**SDHAF2 – Succinate dehydrogenase assembly factor 2, mitochondrial, Sus scrofa**

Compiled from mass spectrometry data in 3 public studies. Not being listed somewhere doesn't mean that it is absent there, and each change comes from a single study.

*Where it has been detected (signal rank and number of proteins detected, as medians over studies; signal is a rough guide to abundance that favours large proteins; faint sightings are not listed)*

- heart left ventricle — rank 490 of 3500 (1 study)
- cerebral cortex — rank 2100 of 4600 (1 study)
- anterior pituitary cells — rank 3000 of 6400 (1 study)